**sec22ba, Vesicle-trafficking protein SEC22b-A in Danio rerio**

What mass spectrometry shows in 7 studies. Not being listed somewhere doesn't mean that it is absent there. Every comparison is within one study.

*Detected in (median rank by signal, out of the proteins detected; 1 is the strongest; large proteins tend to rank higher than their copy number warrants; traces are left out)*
- larval trunk — #100 of 5700 (1 study)
- liver — #970 of 5200 (1 study)
- sperm — #1200 of 4700 (1 study)
- atrium — #1500 of 5300 (1 study)
- PAC2 cells — #1800 of 6400 (1 study)
- ventricle — #1700 of 5000 (1 study)
- embryo — #2400 of 5700 (2 studies, 1500 to 3300)